== Small ribosomal subunit protein uS2 (RPSA) in Homo sapiens (entries 1 to 258 of 1291) ==

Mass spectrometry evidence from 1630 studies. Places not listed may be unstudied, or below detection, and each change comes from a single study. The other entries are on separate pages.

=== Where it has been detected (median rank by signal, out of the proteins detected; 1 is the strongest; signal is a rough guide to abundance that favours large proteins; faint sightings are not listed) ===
IMR-90 cells | no. 10 of 7500 (1 study)
ES-2 cells | no. 17 of 4800 (1 study)
IGROV1 cells | no. 18 of 5200 (1 study)
NLF cells | no. 15 of 3600 (1 study)
NBL-S cells | no. 16 of 3900 (1 study)
NIH:OVCAR-3 cells | no. 19 of 4900 (1 study)
OVSAHO cells | no. 23 of 5000 (1 study)
CaOV3 cells | no. 24 of 5000 (1 study)
HEK293A cells | no. 23 of 4400 (1 study)
olfactory neuroepithelial cells | no. 19 of 2900 (1 study)
mammary xenograft tumor (Homo sapiens with Mus musculus) | no. 35 of 8100 (1 study)
ChiPS4 cells | no. 25 of 3900 (1 study)
KURAMOCHI cells | no. 29 of 5100 (1 study)
OE33 cells | no. 34 of 4600 (2 studies, 20 to 47)
lymphoma cell lines | no. 49 of 9100 (1 study)
rectal cancer | no. 35 of 4000 (1 study)
SW1463 cells | no. 53 of 8600 (1 study)
neuroepithelial stem cells | no. 33 of 3200 (1 study)
SK-N-BE(2)-C cells | no. 40 of 4700 (1 study)
SK-MEL-239 cells | no. 40 of 4700 (1 study)
SCaBER cells | no. 43 of 5400 (1 study)
Merkel cell carcinoma xenograft tumor (Homo sapiens with Mus musculus) | no. 61 of 11000 (1 study)
CHP-212 cells | no. 26 of 1900 (1 study)
DU145 cells | no. 48 of 6200 (2 studies, 34 to 61)
medulloblastoma tumor | no. 55 of 8300 (1 study)
SK-MEL-2 cells | no. 50 of 6600 (1 study)
NCI-H292 cells | no. 28 of 2000 (1 study)
coronary artery endothelial cells | no. 46 of 4700 (3 studies, 38 to 230)
EGI-1 cells | no. 51 of 5800 (1 study)
QH cells | no. 40 of 3500 (1 study)
JHOC-5 cells | no. 56 of 6900 (2 studies, 16 to 96)
OVCAR-3 cells | no. 58 of 7300 (3 studies, 37 to 400)
HMEC-1 cells | no. 40 of 3300 (1 study)
MV4-11 cells | no. 56 of 6300 (6 studies, 40 to 180)
H4 cells | no. 50 of 5100 (1 study)
LS180 cells | no. 73 of 11000 (1 study)
HUVEC-CS cells | no. 54 of 5900 (1 study)
JSQ-3 cells | no. 41 of 3300 (1 study)
SCC61 cells | no. 42 of 3300 (1 study)
HCT-15 cells | no. 56 of 5900 (2 studies, 26 to 87)
BE(2)-C cells | no. 54 of 5400 (2 studies, 31 to 78)
SQ20B cells | no. 42 of 3200 (1 study)
HT-1080 cells | no. 61 of 6600 (4 studies, 45 to 200)
iPSC-derived cardiomyocyte differentiation culture | no. 50 of 4400 (1 study)
HK-2 cells | no. 52 of 4600 (2 studies, 43 to 60)
skin organoid epidermis | no. 64 of 7100 (1 study)
SU.86.86 cells | no. 68 of 7900 (1 study)
A375R cells | no. 58 of 5600 (1 study)
LPS141 cells | no. 65 of 6600 (1 study)
colon cancer cells | no. 63 of 6100 (1 study)
neural stem cells | no. 76 of 8400 (2 studies, 52 to 100)
A1847 cells | no. 55 of 4400 (1 study)
T-REx-293 cells | no. 70 of 7100 (2 studies, 60 to 80)
lung adenocarcinoma cells | no. 63 of 5600 (3 studies, 45 to 440)
MOLT-16 cells | no. 49 of 3400 (1 study)
MOLM-13 cells | no. 59 of 4800 (4 studies, 19 to 190)
MNT-1 cells | no. 66 of 5800 (2 studies, 21 to 110)
NT2-D1 cells | no. 60 of 4800 (1 study)
NCI-H1650 cells | no. 50 of 3300 (1 study)
Huh7 xenograft tumor (Homo sapiens with Mus musculus) | no. 58 of 4400 (1 study)
1321N1 cells | no. 91 of 11000 (1 study)
MUTZ-3 cells | no. 57 of 4200 (1 study)
A375 cells | no. 67 of 5800 (15 studies, middle half 56 to 120)
BJ-5ta cells | no. 72 of 6400 (1 study)
H4 neuroglioma cells | no. 53 of 3500 (1 study)
QBI-293 cells | no. 76 of 7000 (1 study)
WPMY-1 cells | no. 51 of 3100 (1 study)
ventricular zone | no. 47 of 2600 (1 study)
A2780 cells | no. 72 of 6100 (4 studies, 16 to 110)
SUM159PT cells | no. 70 of 5600 (6 studies, 47 to 300)
LP-1 cells | no. 85 of 8100 (1 study)
OVCAR-8 cells | no. 74 of 6000 (3 studies, 62 to 250)
HMy2.C1R cells | no. 84 of 7700 (1 study)
CCRF-CEM cells | no. 58 of 3600 (1 study)
Huh7 cells (Homo sapiens with Zika virus) | no. 41 of 1800 (1 study)
OPM-2 cells | no. 87 of 8100 (1 study)
H1299 cells | no. 83 of 7300 (3 studies, 27 to 270)
pancreas | no. 58 of 3600 (6 studies, 37 to 120)
triple-negative breast cancer cells | no. 47 of 2300 (1 study)
Ramos cells | no. 74 of 5500 (4 studies, 50 to 200)
SK-HEP-1 cells | no. 60 of 3600 (1 study)
AGS cells | no. 73 of 5300 (3 studies, 45 to 96)
cultured breast cell line | no. 84 of 6900 (1 study)
HEK293 Flp-In cells | no. 93 of 8400 (1 study)
SNU-387 cells | no. 80 of 6300 (2 studies, 71 to 90)
LS1034 cells | no. 90 of 7900 (1 study)
dental pulp stem cells | no. 67 of 4400 (1 study)
choroid plexus organoids | no. 81 of 6300 (1 study)
trophectoderm-like cells | no. 95 of 8600 (1 study)
HepAD38 cells | no. 68 of 4400 (1 study)
adipose-derived stem cells | no. 57 of 3100 (1 study)
CHLA-266 cells | no. 54 of 2700 (1 study)
patient-derived tumoroids | no. 84 of 6600 (1 study)
induced hepatocytes | no. 79 of 5900 (1 study)
lung microvascular endothelial cells | no. 70 of 4600 (1 study)
embryonic stem cells | no. 87 of 7100 (6 studies, 17 to 510)
transplanted colon organoids | no. 72 of 4700 (1 study)
hTERT RPE-1 cells | no. 89 of 7100 (3 studies, 65 to 250)
MelJuSo cells | no. 75 of 5000 (2 studies, 71 to 79)
H441 cells | no. 92 of 7600 (3 studies, 44 to 360)
LM3 cells | no. 77 of 5300 (1 study)
pluripotent stem cells | no. 80 of 5600 (1 study)
OECM-1 cells | no. 87 of 6700 (1 study)
Huh7 cells (Homo sapiens with Poliovirus) | no. 45 of 1800 (1 study)
H226 cells | no. 60 of 3100 (1 study)
A431 cells | no. 72 of 4400 (3 studies, 37 to 120)
OE19 cells | no. 62 of 3200 (1 study)
K562 cells | no. 84 of 5900 (23 studies, middle half 70 to 140)
activated CD4+ T cells | no. 64 of 3400 (1 study)
Mast97 cells | no. 100 of 8700 (1 study)
COR-L24 cells | no. 100 of 8500 (1 study)
induced pluripotent stem cells | no. 92 of 6700 (19 studies, middle half 38 to 170)
AC16 cells | no. 91 of 6500 (2 studies, 77 to 100)
hTERT-BJ-5ta fibroblasts | no. 55 of 2300 (1 study)
THP-1 cells (Homo sapiens with Semliki Forest virus) | no. 81 of 4900 (1 study)
brain endothelial cells | no. 110 of 8500 (1 study)
HAP1 cells | no. 98 of 7000 (10 studies, middle half 49 to 370)
Huh7 cells (Homo sapiens with Dengue virus) | no. 50 of 1800 (1 study)
IMR-32 cells | no. 66 of 3200 (1 study)
cortical plate | no. 60 of 2600 (1 study)
iPSC-derived midbrain progenitor cells | no. 97 of 6700 (1 study)
tumor pericytes | no. 89 of 5600 (1 study)
colorectal adenoma | no. 86 of 5200 (2 studies, 65 to 110)
memory T cells | no. 89 of 5500 (1 study)
colon goblet cells | no. 99 of 6800 (1 study)
EA.hy926 cells | no. 110 of 7900 (2 studies, 81 to 130)
SW620 cells | no. 86 of 5000 (6 studies, 39 to 690)
RPMI-8226 cells | no. 85 of 4900 (3 studies, 81 to 280)
brain microvascular endothelial cells | no. 86 of 4900 (5 studies, 61 to 97)
prostate cancer cells | no. 83 of 4500 (4 studies, 53 to 260)
NCI-H2030 cells | no. 93 of 5600 (2 studies, 69 to 120)
NT2 cells | no. 98 of 6100 (2 studies, 96 to 99)
cholangiocytes | no. 110 of 7500 (1 study)
ECRF24 cells | no. 72 of 3300 (1 study)
SK-N-BE(2) cells | no. 100 of 6600 (2 studies, 50 to 160)
HD-MB03 cells | no. 84 of 4300 (2 studies, 25 to 140)
endothelial colony forming cells | no. 120 of 8300 (1 study)
A549-ACE2 cells (Homo sapiens with Severe acute respiratory syndrome-related coronavirus) | no. 97 of 5700 (1 study)
peripheral blood AML blasts | no. 96 of 5500 (1 study)
2102Ep cells | no. 73 of 3200 (1 study)
HMC3 cells | no. 120 of 8100 (2 studies, 110 to 120)
CD34+ bone marrow cells | no. 83 of 4100 (1 study)
HEK293T cells | no. 92 of 5100 (48 studies, middle half 69 to 170)
MFM223 and MDA-MB-231 cells | no. 110 of 6900 (1 study)
HBEC3-KT cells | no. 89 of 4600 (1 study)
MCF10A cells | no. 88 of 4500 (10 studies, middle half 74 to 120)
intrahepatic cholangiocarcinoma cell lines | no. 68 of 2700 (1 study)
H292 cells | no. 54 of 1700 (1 study)
HEK293 cells | no. 95 of 5200 (45 studies, middle half 60 to 140)
HT-29 cells | no. 110 of 7100 (6 studies, 70 to 2000)
U251 cells | no. 98 of 5400 (3 studies, 43 to 140)
T47D cells | no. 87 of 4300 (8 studies, middle half 68 to 180)
P12-ICHIKAWA cells | no. 77 of 3300 (1 study)
BT40 cells | no. 91 of 4600 (1 study)
ALL-SIL cells | no. 77 of 3300 (1 study)
DKFZ-BT40 cells | no. 100 of 5600 (1 study)
fibroblasts | no. 100 of 5700 (6 studies, 44 to 610)
LS174T cells | no. 93 of 4700 (2 studies, 63 to 120)
lung endothelial cells | no. 120 of 8500 (1 study)
KARPAS-45 cells | no. 79 of 3400 (1 study)
gingival epithelial cells | no. 46 of 1100 (1 study)
MDA-MB-415 cells | no. 87 of 4000 (1 study)
WM239A cells | no. 120 of 7200 (1 study)
N/TERT keratinocytes | no. 94 of 4700 (1 study)
SH-SY5Y cells | no. 120 of 7000 (15 studies, middle half 70 to 240)
differentiated neurons | no. 78 of 3200 (1 study)
SW48 cells | no. 80 of 3400 (1 study)
CD8+ CAR-T cells | no. 110 of 6400 (1 study)
22Rv1 cells | no. 98 of 5100 (9 studies, middle half 84 to 170)
exocrine pancreas | no. 100 of 5800 (2 studies, 78 to 130)
HCT116 cells | no. 100 of 5400 (30 studies, middle half 74 to 120)
lentoid bodies | no. 130 of 8700 (1 study)
cardiac endothelial cells | no. 130 of 8400 (1 study)
HepG2 cells | no. 110 of 5800 (21 studies, middle half 83 to 190)
SUP-T1 cells | no. 72 of 2700 (2 studies, 70 to 74)
medulloblastoma | no. 120 of 7700 (2 studies, 47 to 200)
diffuse intrinsic pontine glioma cells | no. 72 of 2600 (1 study)
HUVEC | no. 110 of 6000 (7 studies, 17 to 240)
ACHN cells | no. 83 of 3400 (1 study)
kidney endothelial cells | no. 130 of 8500 (1 study)
MAST109 cells | no. 130 of 8700 (1 study)
A549-ACE2 cells | no. 110 of 5700 (3 studies, 83 to 1700)
RD cells | no. 130 of 7700 (2 studies, 43 to 210)
HFF-1 cells | no. 100 of 5400 (3 studies, 30 to 110)
A549 cells (Homo sapiens with Influenza B virus) | no. 100 of 5300 (1 study)
HPB-ALL cells | no. 82 of 3200 (1 study)
liver endothelial cells | no. 130 of 8400 (1 study)
Jurkat cells | no. 96 of 4400 (17 studies, middle half 64 to 150)
T-ALL cells | no. 100 of 4800 (2 studies, 20 to 180)
A549-ACE2 cells (Homo sapiens with Severe acute respiratory syndrome coronavirus 2) | no. 110 of 5700 (3 studies, 72 to 1800)
SW480 cells | no. 120 of 6700 (8 studies, middle half 94 to 260)
Burkitt lymphoma tumor | no. 100 of 4900 (1 study)
teratoma | no. 87 of 3400 (1 study)
peripheral blood leukemia cells | no. 110 of 5600 (3 studies, 89 to 120)
NCI-H660 cells | no. 140 of 9500 (1 study)
MIA PaCa-2 cells | no. 110 of 5000 (12 studies, middle half 78 to 140)
H9 embryonic stem cells | no. 100 of 4600 (1 study)
epithelial cells | no. 80 of 2900 (1 study)
GP2d cells | no. 120 of 6200 (1 study)
HSB-2 cells | no. 87 of 3300 (1 study)
umbilical vein endothelial cells | no. 110 of 5400 (5 studies, 44 to 180)
MD55A3 cells | no. 130 of 7700 (1 study)
induced regulatory T cells | no. 90 of 3500 (1 study)
organotypic epidermis | no. 120 of 6700 (1 study)
PEER cells | no. 89 of 3400 (1 study)
bone marrow mesenchymal stem cells | no. 97 of 4000 (3 studies, 92 to 340)
PC-3 cells | no. 110 of 5200 (9 studies, middle half 110 to 150)
A549 cells | no. 120 of 6200 (31 studies, middle half 82 to 200)
THP-1 cells | no. 100 of 4400 (19 studies, middle half 84 to 260)
PSN1 cells | no. 150 of 8900 (1 study)
blood outgrowth endothelial cells | no. 140 of 8300 (1 study)
LUHMES cells | no. 110 of 4700 (2 studies, 71 to 140)
duodenum | no. 57 of 1300 (2 studies, 38 to 76)
KYSE-270 cells | no. 140 of 8300 (1 study)
Caki-1 cells | no. 74 of 2200 (3 studies, 57 to 80)
trophectoderm stem cells | no. 87 of 3000 (1 study)
MDA-MB-436 cells | no. 65 of 1600 (1 study)
melanoma tumor | no. 84 of 2700 (1 study)
UMRC-2 cells | no. 79 of 2400 (1 study)
Huh7 cells | no. 130 of 6900 (13 studies, middle half 94 to 350)
A-498 cells | no. 93 of 3300 (1 study)
CD34+ hematopoietic stem/progenitor cells | no. 140 of 7000 (1 study)
mesenchymal stem cells | no. 130 of 6300 (3 studies, 98 to 430)
LNCaP cells | no. 120 of 5000 (8 studies, middle half 84 to 140)
bone marrow mesenchymal progenitor cells | no. 96 of 3500 (1 study)
RPTEC/TERT1 cells | no. 94 of 3300 (2 studies, 77 to 110)
THP-1 cells (Homo sapiens with Mycobacterium marinum) | no. 91 of 3100 (1 study)
KCNR cells | no. 150 of 8700 (1 study)
MCF7 cells | no. 110 of 4100 (38 studies, middle half 80 to 240)
U-87 MG cells | no. 120 of 5200 (4 studies, 97 to 430)
A549 cells (Homo sapiens with Severe acute respiratory syndrome coronavirus 2) | no. 110 of 4100 (4 studies, 66 to 1200)
LX-2 cells | no. 140 of 7300 (2 studies, 83 to 200)
HEL cells | no. 120 of 5500 (1 study)
SK-MEL-28 cells | no. 140 of 7000 (2 studies, 99 to 180)
OCI-AML2 cells | no. 120 of 5200 (2 studies, 70 to 180)
VL-17A cells | no. 130 of 6100 (1 study)
LOUCY cells | no. 100 of 3600 (1 study)
gastric cancer cell lines | no. 150 of 7500 (1 study)
bone marrow leukemic blasts | no. 80 of 2200 (1 study)
hepatic progenitor cells | no. 100 of 3400 (1 study)
naive T cells | no. 130 of 5400 (1 study)
colon organoids | no. 100 of 3300 (3 studies, 75 to 150)
SK-N-SH cells (Homo sapiens with West Nile virus) | no. 98 of 3200 (1 study)
DKFZ-BT66 cells | no. 130 of 5700 (1 study)
mobilized peripheral blood CD34+ cells | no. 160 of 8300 (1 study)
SCC-25 cells | no. 99 of 3300 (1 study)
melanoma | no. 150 of 7300 (3 studies, 110 to 550)
HCC1937 cells | no. 110 of 4100 (1 study)
H1975 cells | no. 96 of 3000 (1 study)
C1R cells | no. 83 of 2200 (1 study)
OCI-AML3 cells | no. 130 of 5200 (2 studies, 58 to 200)
NCI-H23 cells | no. 130 of 5400 (2 studies, 77 to 180)
pheochromocytoma cells | no. 110 of 3600 (1 study)
gingival fibroblasts (Homo sapiens with Human alphaherpesvirus 1) | no. 130 of 5200 (1 study)
brainstem organoids | no. 97 of 3000 (1 study)
aortic endothelial cells | no. 140 of 6100 (2 studies, 110 to 170)
RPE1 cells | no. 95 of 2900 (5 studies, 46 to 290)
cultured cancer cells | no. 160 of 8300 (1 study)